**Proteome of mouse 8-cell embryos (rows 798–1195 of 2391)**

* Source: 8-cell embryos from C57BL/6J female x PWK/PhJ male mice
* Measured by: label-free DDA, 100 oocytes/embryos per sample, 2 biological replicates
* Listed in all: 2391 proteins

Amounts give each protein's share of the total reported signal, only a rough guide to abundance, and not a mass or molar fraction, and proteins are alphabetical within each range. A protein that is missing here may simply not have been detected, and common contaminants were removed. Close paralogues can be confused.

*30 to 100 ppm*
Abcd3 (ATP-binding cassette sub-family D member 3); Abcf2 (ATP-binding cassette sub-family F member 2); Abcf3 (ATP-binding cassette sub-family F member 3); Acaa2 (3-ketoacyl-CoA thiolase, mitochondrial); Acads (Short-chain specific acyl-CoA dehydrogenase, mitochondrial); Acbd3 (Golgi resident protein GCP60); Acly (ATP-citrate synthase); Acot13 (Acyl-coenzyme A thioesterase 13); Acot9 (Acyl-coenzyme A thioesterase 9, mitochondrial); Acsl4 (Long-chain-fatty-acid--CoA ligase 4); Agps (Alkyldihydroxyacetonephosphate synthase, peroxisomal); Ahcyl1 (S-adenosylhomocysteine hydrolase-like protein 1); Aimp2 (Aminoacyl tRNA synthase complex-interacting multifunctional protein 2); Aip (AH receptor-interacting protein); Akr1b8 (Aldose reductase-related protein 2); Aldh5a1 (Succinate-semialdehyde dehydrogenase, mitochondrial); Amdhd2 (N-acetylglucosamine-6-phosphate deacetylase); Ankfy1 (Rabankyrin-5); Ano10 (Anoctamin-10); Ap1m1 (AP-1 complex subunit mu-1); Ap1m2 (AP-1 complex subunit mu-2); Ap2b1 (AP-2 complex subunit beta); Apool (MICOS complex subunit Mic27); Arhgap1 (Rho GTPase-activating protein 1).
Arl2 (ADP-ribosylation factor-like protein 2); Armc1 (Armadillo repeat-containing protein 1); Armc10 (Armadillo repeat-containing protein 10); Arpc3 (Actin-related protein 2/3 complex subunit 3); Arpc4 (Actin-related protein 2/3 complex subunit 4); Arpc5l (Actin-related protein 2/3 complex subunit 5-like protein); Atad1 (Outer mitochondrial transmembrane helix translocase); Atp5me (ATP synthase F(0) complex subunit e, mitochondrial); Atp5pb (ATP synthase peripheral stalk subunit b, mitochondrial); Atp5pf (ATP synthase peripheral stalk subunit F6, mitochondrial); Atp6v1d (V-type proton ATPase subunit D); Atp6v1e1 (V-type proton ATPase subunit E 1); Atp6v1f (V-type proton ATPase subunit F); Atp6v1g1 (V-type proton ATPase subunit G 1); Atp6v1h (V-type proton ATPase subunit H); Atxn2l (Ataxin-2-like protein); Bag6 (Large proline-rich protein BAG6); Bcat1 (Branched-chain-amino-acid aminotransferase, cytosolic); Bin2 (Bridging integrator 2); Blmh (Bleomycin hydrolase); Bpnt1 (3'(2'),5'-bisphosphate nucleotidase 1); Bub3 (Mitotic checkpoint protein BUB3); Bzw1 (eIF5-mimic protein 2); Cab39 (Calcium-binding protein 39).
Cab39l (Calcium-binding protein 39-like); Capn1 (Calpain-1 catalytic subunit); Caprin1 (Caprin-1); Cars1 (Cysteine--tRNA ligase, cytoplasmic); Cbr1 (Carbonyl reductase [NADPH] 1); Cbx3 (Chromobox protein homolog 3); Cd9 (CD9 antigen); Cenpe (Centromere-associated protein E); Chmp4b (Charged multivesicular body protein 4b); Chordc1 (Cysteine and histidine-rich domain-containing protein 1); Ciao1 (Probable cytosolic iron-sulfur protein assembly protein CIAO1); Ciao2b (Cytosolic iron-sulfur assembly component 2B); Ciapin1 (Anamorsin); Cnbp (CCHC-type zinc finger nucleic acid binding protein); Cndp2 (Cytosolic non-specific dipeptidase); Cnn3 (Calponin-3); Coasy (Bifunctional coenzyme A synthase); Cog3 (Conserved oligomeric Golgi complex subunit 3); Copz1 (Coatomer subunit zeta-1); Cox17 (Cytochrome c oxidase copper chaperone); Cox6b1 (Cytochrome c oxidase subunit 6B1); Cpne3 (Copine-3); Crk (Adapter molecule crk); Crym (Ketimine reductase mu-crystallin).
Csde1 (Cold shock domain-containing protein E1); Csnk2a2 (Casein kinase II subunit alpha'); Csnk2b (Casein kinase II subunit beta); Csrp1 (Cysteine and glycine-rich protein 1); Ctnna1 (Catenin alpha-1); Ctnnb1 (Catenin beta-1); Cul2 (Cullin-2); Cyb5a (Cytochrome b5); Cyc1 (Cytochrome c1, heme protein, mitochondrial); Czib (CXXC motif containing zinc binding protein); Dclk2 (Serine/threonine-protein kinase DCLK2); Dctn1 (Dynactin subunit 1); Dctpp1 (dCTP pyrophosphatase 1); Ddost (Dolichyl-diphosphooligosaccharide--protein glycosyltransferase 48 kDa subunit); Ddx17 (Probable ATP-dependent RNA helicase DDX17); Ddx39a (ATP-dependent RNA helicase DDX39A); Ddx39b (Spliceosome RNA helicase Ddx39b); Dhfr (Dihydrofolate reductase); Dhx9 (ATP-dependent RNA helicase A); Dnaaf5 (Dynein axonemal assembly factor 5); Dnajb6 (DnaJ homolog subfamily B member 6); Dpp3 (Dipeptidyl peptidase 3); Drg1 (Developmentally-regulated GTP-binding protein 1); Dync1i2 (Cytoplasmic dynein 1 intermediate chain 2).
Dynlrb1 (Dynein light chain roadblock-type 1); Eed (Polycomb protein EED); Eif2a (Eukaryotic translation initiation factor 2A); Eif2b2 (Translation initiation factor eIF2B subunit beta); Eif3b (Eukaryotic translation initiation factor 3 subunit B); Eif3d (Eukaryotic translation initiation factor 3 subunit D); Eif3e (Eukaryotic translation initiation factor 3 subunit E); Eif3f (Eukaryotic translation initiation factor 3 subunit F); Eif3g (Eukaryotic translation initiation factor 3 subunit G); Eif3h (Eukaryotic translation initiation factor 3 subunit H); Eif3i (Eukaryotic translation initiation factor 3 subunit I); Eif3j1/Eif3j2 (Eukaryotic translation initiation factor 3 subunit J-A); Eif3j2 (Eukaryotic translation initiation factor 3 subunit J-B); Eif3k (Eukaryotic translation initiation factor 3 subunit K); Eif3m (Eukaryotic translation initiation factor 3 subunit M); Eif4b (Eukaryotic translation initiation factor 4B); Eif4e (Eukaryotic translation initiation factor 4E); Eif4g1 (Eukaryotic translation initiation factor 4 gamma 1); Eif4g2 (Eukaryotic translation initiation factor 4 gamma 2); Eif4h (Eukaryotic translation initiation factor 4H); Epb41l2 (Band 4.1-like protein 2); Erh (Enhancer of rudimentary homolog); Erp29 (Endoplasmic reticulum resident protein 29); Ethe1 (Persulfide dioxygenase ETHE1, mitochondrial).
Faah (Fatty-acid amide hydrolase 1); Farsa (Phenylalanine--tRNA ligase alpha subunit); Farsb (Phenylalanine--tRNA ligase beta subunit); Fasn (Fatty acid synthase); Fbl (rRNA 2'-O-methyltransferase fibrillarin); Fbp2 (Fructose-1,6-bisphosphatase isozyme 2); Fbxo7 (F-box only protein 7); Fkbp3 (Peptidyl-prolyl cis-trans isomerase FKBP3); Fpgs (Folylpolyglutamate synthase, mitochondrial); Fubp1 (Far upstream element-binding protein 1); Fus (RNA-binding protein FUS); Fxr1 (RNA-binding protein FXR1); G3bp1 (Ras GTPase-activating protein-binding protein 1); Gabarapl2 (Gamma-aminobutyric acid receptor-associated protein-like 2); Galk1 (Galactokinase); Ganab (Neutral alpha-glucosidase AB); Gclm (Glutamate--cysteine ligase regulatory subunit); Gdi1 (Rab GDP dissociation inhibitor alpha); Gfm1 (Elongation factor G, mitochondrial); Gfus (GDP-L-fucose synthase); Gldc (Glycine dehydrogenase (decarboxylating), mitochondrial); Glod4 (Glyoxalase domain-containing protein 4); Glul (Glutamine synthetase); Gmfb (Glia maturation factor beta).
Gnb1 (Guanine nucleotide-binding protein G(I)/G(S)/G(T) subunit beta-1); Gng12 (Guanine nucleotide-binding protein G(I)/G(S)/G(O) subunit gamma-12); Golga5 (Golgin subfamily A member 5); Gorasp2 (Golgi reassembly-stacking protein 2); Gpd2 (Glycerol-3-phosphate dehydrogenase, mitochondrial); Gpx4 (Phospholipid hydroperoxide glutathione peroxidase GPX4); Grpel1 (GrpE protein homolog 1, mitochondrial); Gspt1 (Eukaryotic peptide chain release factor GTP-binding subunit ERF3A); Gulo (L-gulonolactone oxidase); H2ax (Histone H2AX); Hdac1 (Histone deacetylase 1); Hmgcs1 (Hydroxymethylglutaryl-CoA synthase, cytoplasmic); Hmox2 (Heme oxygenase 2); Hnrnpa0 (Heterogeneous nuclear ribonucleoprotein A0); Hnrnpdl (Heterogeneous nuclear ribonucleoprotein D-like); Hnrnpm (Heterogeneous nuclear ribonucleoprotein M); Hscb (Iron-sulfur cluster co-chaperone protein HscB); Hsdl2 (Hydroxysteroid dehydrogenase-like protein 2); Hspa1a/Hspa1b (Heat shock 70 kDa protein 1A); Hspa1b/Hspa1a (Heat shock 70 kDa protein 1B); Htra2 (Serine protease HTRA2, mitochondrial); Iah1 (Isoamyl acetate-hydrolyzing esterase 1 homolog); Iars2 (Isoleucine--tRNA ligase, mitochondrial); Igf2r (Cation-independent mannose-6-phosphate receptor).
Impdh1 (Inosine-5'-monophosphate dehydrogenase 1); Iqgap2 (Ras GTPase-activating-like protein IQGAP2); Khdc1c (KH homology domain-containing protein 1C); Khsrp (Far upstream element-binding protein 2); Kntc1 (Kinetochore-associated protein 1); Kpna6 (Importin subunit alpha-7); Ktn1 (Kinectin); Lactb (Serine beta-lactamase-like protein LACTB, mitochondrial); Lamtor2 (Ragulator complex protein LAMTOR2); Lamtor5 (Ragulator complex protein LAMTOR5); Lancl2 (LanC-like protein 2); Larp4 (La-related protein 4); Lbr (Delta(14)-sterol reductase LBR); Ldhd (Probable D-lactate dehydrogenase, mitochondrial); Lhpp (Phospholysine phosphohistidine inorganic pyrophosphate phosphatase); Lrpap1 (Alpha-2-macroglobulin receptor-associated protein); Lrpprc (Leucine-rich PPR motif-containing protein, mitochondrial); Lsm14b (Protein LSM14 homolog B); Lsm3 (U6 snRNA-associated Sm-like protein LSm3); Lsm4 (U6 snRNA-associated Sm-like protein LSm4); Lypla1 (Acyl-protein thioesterase 1); Lypla2 (Acyl-protein thioesterase 2); Mad2l1 (Mitotic spindle assembly checkpoint protein MAD2A); Map1lc3b (Microtubule-associated protein 1 light chain 3 beta).
Map2k1 (Dual specificity mitogen-activated protein kinase kinase 1); Map2k4 (Dual specificity mitogen-activated protein kinase kinase 4); Mapk1 (Mitogen-activated protein kinase 1); Mapk3 (Mitogen-activated protein kinase 3); Mat2b (Methionine adenosyltransferase 2 subunit beta); Matr3 (Matrin-3); Mcm5 (DNA replication licensing factor MCM5); Mcm6 (DNA replication licensing factor MCM6); Me1 (NADP-dependent malic enzyme); Micos13 (MICOS complex subunit MIC13); Micu1 (Calcium uptake protein 1, mitochondrial); Mlycd (Malonyl-CoA decarboxylase, mitochondrial); Mob4 (MOB-like protein phocein); Mpst (3-mercaptopyruvate sulfurtransferase); Msh2 (DNA mismatch repair protein Msh2); Msh6 (DNA mismatch repair protein Msh6); Myo10 (Unconventional myosin-X); Naa35 (N-alpha-acetyltransferase 35, NatC auxiliary subunit); Naalad2 (N-acetylated-alpha-linked acidic dipeptidase 2); Napa (Alpha-soluble NSF attachment protein); Naxd (ATP-dependent (S)-NAD(P)H-hydrate dehydratase); Ndufa10 (NADH dehydrogenase [ubiquinone] 1 alpha subcomplex subunit 10, mitochondrial); Ndufa9 (NADH dehydrogenase [ubiquinone] 1 alpha subcomplex subunit 9, mitochondrial); Ndufab1 (Acyl carrier protein, mitochondrial).
Ndufb10 (NADH dehydrogenase [ubiquinone] 1 beta subcomplex subunit 10); Ndufs2 (NADH dehydrogenase [ubiquinone] iron-sulfur protein 2, mitochondrial); Ndufs3 (NADH dehydrogenase [ubiquinone] iron-sulfur protein 3, mitochondrial); Ndufv1 (NADH dehydrogenase [ubiquinone] flavoprotein 1, mitochondrial); Ndufv2 (NADH dehydrogenase [ubiquinone] flavoprotein 2, mitochondrial); Nedd8 (Ubiquitin-like protein NEDD8); Nfs1 (Cysteine desulfurase); Ngly1 (Peptide-N(4)-(N-acetyl-beta-glucosaminyl)asparagine amidase); Nit2 (Omega-amidase NIT2); Nme1 (Nucleoside diphosphate kinase A); Nop56 (Nucleolar protein 56); Npl (N-acetylneuraminate lyase); Nploc4 (Nuclear protein localization protein 4 homolog); Nt5c2 (Cytosolic purine 5'-nucleotidase); Nufip2 (FMR1-interacting protein NUFIP2); Nup133 (Nuclear pore complex protein Nup133); Nup54 (Nuclear pore complex protein Nup54); Ogt (UDP-N-acetylglucosamine--peptide N-acetylglucosaminyltransferase 110 kDa subunit); Ostf1 (Osteoclast-stimulating factor 1); Ovgp1 (Oviduct-specific glycoprotein); Oxct1 (Succinyl-CoA:3-ketoacid coenzyme A transferase 1, mitochondrial); Paip1 (Polyadenylate-binding protein-interacting protein 1); Pak1 (Serine/threonine-protein kinase PAK 1); Parp1 (Poly [ADP-ribose] polymerase 1).
Parp4 (Protein mono-ADP-ribosyltransferase PARP4); Pbdc1 (Protein PBDC1); Pccb (Propionyl-CoA carboxylase beta chain, mitochondrial); Pcmt1 (Protein-L-isoaspartate(D-aspartate) O-methyltransferase); Pcyox1 (Prenylcysteine oxidase 1); Pdap1 (28 kDa heat- and acid-stable phosphoprotein); Pdhx (Pyruvate dehydrogenase protein X component, mitochondrial); Pdlim1 (PDZ and LIM domain protein 1); Pdpk1 (3-phosphoinositide-dependent protein kinase 1); Pdxdc1 (Pyridoxal-dependent decarboxylase domain-containing protein 1); Pdxp (Chronophin); Pfn2 (Profilin-2); Pgam5 (Serine/threonine-protein phosphatase PGAM5, mitochondrial); Pgm2 (Phosphopentomutase); Pi4k2a (Phosphatidylinositol 4-kinase type 2-alpha); Pik3c3 (Phosphatidylinositol 3-kinase catalytic subunit type 3); Pik3r4 (Phosphoinositide 3-kinase regulatory subunit 4); Pin1 (Peptidyl-prolyl cis-trans isomerase NIMA-interacting 1); Pisd (Phosphatidylserine decarboxylase proenzyme, mitochondrial); Pitpnb (Phosphatidylinositol transfer protein beta isoform); Plxnb2 (Plexin-B2); Pnp (Purine nucleoside phosphorylase); Ppm1a (Protein phosphatase 1A); Ppm1b (Protein phosphatase 1B).
Ppm1g (Protein phosphatase 1G); Ppme1 (Protein phosphatase methylesterase 1); Ppox (Protoporphyrinogen oxidase); Ppp1ca (Serine/threonine-protein phosphatase PP1-alpha catalytic subunit); Ppp2r2a (Serine/threonine-protein phosphatase 2A 55 kDa regulatory subunit B alpha isoform); Ppp5c (Serine/threonine-protein phosphatase 5); Ppp6r3 (Serine/threonine-protein phosphatase 6 regulatory subunit 3); Prkar2a (cAMP-dependent protein kinase type II-alpha regulatory subunit); Prmt1 (Protein arginine N-methyltransferase 1); Prpf19 (Pre-mRNA-processing factor 19); Prps1/Prps2 (Ribose-phosphate pyrophosphokinase 1); Prrc2c (Protein PRRC2C); Psmb7 (Proteasome subunit beta type-7); Psmd14 (26S proteasome non-ATPase regulatory subunit 14); Psmd4 (26S proteasome non-ATPase regulatory subunit 4); Psmd6 (26S proteasome non-ATPase regulatory subunit 6); Psmd7 (26S proteasome non-ATPase regulatory subunit 7); Psmd8 (26S proteasome non-ATPase regulatory subunit 8); Psme3 (Proteasome activator complex subunit 3); Ptpa (Serine/threonine-protein phosphatase 2A activator); Ptrhd1 (Putative peptidyl-tRNA hydrolase PTRHD1); Puf60 (Poly(U)-binding-splicing factor PUF60); Rab10 (Ras-related protein Rab-10); Rab22a (Ras-related protein Rab-22A).
Rab3a (Ras-related protein Rab-3A); Rab3gap1 (Rab3 GTPase-activating protein catalytic subunit); Rab4b (Ras-related protein Rab-4B); Rab5a (Ras-related protein Rab-5A); Rabggta (Geranylgeranyl transferase type-2 subunit alpha); Rap1b (Ras-related protein Rap-1b); Reep5 (Receptor expression-enhancing protein 5); Rhoa (Transforming protein RhoA); Rnf121 (E3 ubiquitin ligase Rnf121); Rpl15 (Large ribosomal subunit protein eL15); Rpl19 (Large ribosomal subunit protein eL19); Rpl21 (Large ribosomal subunit protein eL21); Rpl26 (Large ribosomal subunit protein uL24); Rpl27 (Large ribosomal subunit protein eL27); Rpl28 (Large ribosomal subunit protein eL28); Rpl32 (Large ribosomal subunit protein eL32); Rpl35a (Large ribosomal subunit protein eL33); Rpl38 (Large ribosomal subunit protein eL38); Rpl8 (Large ribosomal subunit protein uL2); Rps15 (Small ribosomal subunit protein uS19); Rps21 (Small ribosomal subunit protein eS21); Rps27l (Small ribosomal subunit protein eS27-like); Rraga/Rragb (Ras-related GTP-binding protein A); Rrm1 (Ribonucleoside-diphosphate reductase large subunit).
Rrm2 (Ribonucleoside-diphosphate reductase subunit M2); Rsl1d1 (Ribosomal L1 domain-containing protein 1); Rtn4 (Reticulon-4); RTRAF (RNA transcription, translation and transport factor protein); Sacm1l (Phosphatidylinositol-3-phosphatase SAC1); Samhd1 (Deoxynucleoside triphosphate triphosphohydrolase SAMHD1); Samm50 (Sorting and assembly machinery component 50 homolog); Sbds (Ribosome maturation protein SBDS); Sdhb (Succinate dehydrogenase [ubiquinone] iron-sulfur subunit, mitochondrial); Sec13 (Protein SEC13 homolog); Sec22b (Vesicle-trafficking protein SEC22b); Sec23a (Protein transport protein Sec23A); Septin2 (Septin-2); Sfpq (Splicing factor, proline- and glutamine-rich); Sgta (Small glutamine-rich tetratricopeptide repeat-containing protein alpha); Sh3kbp1 (SH3 domain-containing kinase-binding protein 1); Ski (Ski oncogene); Skic8 (Superkiller complex protein 8); Slc34a2 (Sodium-dependent phosphate transport protein 2B); Slc3a2 (Amino acid transporter heavy chain SLC3A2); Slc44a2 (Choline transporter-like protein 2); Smarca5 (SWI/SNF-related matrix-associated actin-dependent regulator of chromatin subfamily A member 5); Sms (Spermine synthase); Snrnp200 (U5 small nuclear ribonucleoprotein 200 kDa helicase).
Snrpd3 (Small nuclear ribonucleoprotein Sm D3); Snx12 (Sorting nexin-12); Snx9 (Sorting nexin-9); Srprb (Signal recognition particle receptor subunit beta); Srsf2 (Serine/arginine-rich splicing factor 2); Ssb (Lupus La protein homolog); Stub1 (E3 ubiquitin-protein ligase CHIP); Sucla2 (Succinate--CoA ligase [ADP-forming] subunit beta, mitochondrial); Suclg1 (Succinate--CoA ligase [ADP/GDP-forming] subunit alpha, mitochondrial); Sumo3 (Small ubiquitin-related modifier 3); Supt5h (Transcription elongation factor SPT5); Tars1 (Threonine--tRNA ligase 1, cytoplasmic); Tbcd (Tubulin-specific chaperone D); Tcl1b2 (Protein TCL1B2); Tcl1b3 (Protein TCL1B3); Thnsl1 (Threonine synthase-like 1); Timm8a1/Timm8a2 (Mitochondrial import inner membrane translocase subunit Tim8 A); Tln2 (Talin-2); Tm9sf4 (Transmembrane 9 superfamily member 4); Tmed2 (Transmembrane emp24 domain-containing protein 2); Tmem135 (Transmembrane protein 135); Tomm70 (Mitochondrial import receptor subunit TOM70); Top2a (DNA topoisomerase 2-alpha); Tpm3 (Tropomyosin alpha-3 chain).
Tpr (Nucleoprotein TPR); Trap1 (Heat shock protein 75 kDa, mitochondrial); Trim43b/Trim43c (Tripartite motif-containing protein 43B); Trip12 (E3 ubiquitin-protein ligase TRIP12); Tsn (Translin); Ttc38 (Tetratricopeptide repeat protein 38); Ttc9c (Tetratricopeptide repeat protein 9C); Twf1 (Twinfilin-1); Txn (Thioredoxin); Txn2 (Thioredoxin, mitochondrial); U2af2 (Splicing factor U2AF 65 kDa subunit); Ube2c (Ubiquitin-conjugating enzyme E2 C); Ube2o ((E3-independent) E2 ubiquitin-conjugating enzyme UBE2O); Ube2s (Ubiquitin-conjugating enzyme E2 S); Ube2v2 (Ubiquitin-conjugating enzyme E2 variant 2); Ubxn1 (UBX domain-containing protein 1); Ubxn4 (UBX domain-containing protein 4); Ufm1 (Ubiquitin-fold modifier 1); Upf1 (Regulator of nonsense transcripts 1); Uqcr10 (Cytochrome b-c1 complex subunit 9); Uqcrb (Cytochrome b-c1 complex subunit 7); Uqcrfs1 (Cytochrome b-c1 complex subunit Rieske, mitochondrial); Uqcrh (Cytochrome b-c1 complex subunit 6, mitochondrial); Usp28 (Ubiquitin carboxyl-terminal hydrolase 28).
Vamp3/Vamp2 (Vesicle-associated membrane protein 3); Vapb (Vesicle-associated membrane protein-associated protein B); Vcl (Vinculin); Vma22 (Vacuolar ATPase assembly protein VMA22); Vps29 (Vacuolar protein sorting-associated protein 29); Vta1 (Vacuolar protein sorting-associated protein VTA1 homolog); Wdr5 (WD repeat-containing protein 5); Wdr82 (WD repeat-containing protein 82); Wipi2 (WD repeat domain phosphoinositide-interacting protein 2); Wtap (Pre-mRNA-splicing regulator WTAP); Yars1 (Tyrosine--tRNA ligase, cytoplasmic); Ybx2 (Y-box-binding protein 2); Znrd2 (Protein ZNRD2); Zw10 (Centromere/kinetochore protein zw10 homolog).